Title: Crosslinked interaction partners of ATP5MG-tFT in human HEK293 cells compared with pull-downs from parental cells

The ATP synthase subunit ATP5MG, fused to a tandem fluorescent timer whose superfolder GFP resists unfolding, stalls during import into mitochondria. After formaldehyde crosslinking, this fusion was pulled down with GFP-binding nanobody beads. Pull-downs from parental HEK293 Flp-In T-REx cells without any fusion show which proteins bind the beads nonspecifically.

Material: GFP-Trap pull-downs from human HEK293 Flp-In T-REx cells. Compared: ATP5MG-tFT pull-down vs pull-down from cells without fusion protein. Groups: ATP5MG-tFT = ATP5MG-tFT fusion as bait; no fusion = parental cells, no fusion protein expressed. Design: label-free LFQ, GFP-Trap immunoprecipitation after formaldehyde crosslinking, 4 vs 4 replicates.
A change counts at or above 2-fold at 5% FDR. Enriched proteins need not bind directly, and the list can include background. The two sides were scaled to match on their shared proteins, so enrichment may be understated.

Of 2719 proteins tested, 31 were enriched.

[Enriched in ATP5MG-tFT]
gene name	fold	same direction in	q
TOMM5	75x	4/4	0.0001
TOMM22	30x	4/4	0.0005
TOMM40	23x	4/4	0.0002
ATP5MG	13x	4/4	0.0003
ATAD3A	9.5x	4/4	0.0005
SARM1	8x	4/4	0.04
NECAP1	5.8x	3/3	0.001
FAM136A	5.5x	4/4	0.002
TRABD	5.1x	4/4	0.008
ATAD3B	5x	4/4	0.0003
ATIC	4.3x	4/4	0.05
RMDN3	4.1x	4/4	0.01
ATP5PF	3.5x	4/4	0.001
ALDH7A1	3.1x	4/4	0.001
ATP5PO	3.1x	4/4	0.005
ATP5PB	3.1x	4/4	0.0005
ATP5F1A	3x	4/4	0.001
DGKE	2.9x	4/4	0.002
ERP29	2.8x	4/4	0.05
ATP5F1B	2.8x	4/4	0.001
ATP5PD	2.6x	4/4	0.002
GSTO1	2.5x	4/4	0.05
PRPF40A	2.4x	4/4	0.01
TRIP6	2.4x	4/4	0.04

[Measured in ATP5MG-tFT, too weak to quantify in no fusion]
gene name	replicates detected
TOMM6	4/4
RAB29	4/4
TRIR	4/4
MMADHC	4/4
MPDU1	4/4
CISD3	4/4
CHCHD6	4/4

Outer-membrane translocase subunits lead the enriched proteins: TOMM5, TOMM22 and TOMM40 rise strongly, and TOMM6 was detected only with the fusion. ATP synthase subunits and ATAD3A/B are also enriched, as are the outer-membrane proteins RMDN3 and SARM1. Crosslinking can capture neighbours as well as direct binders.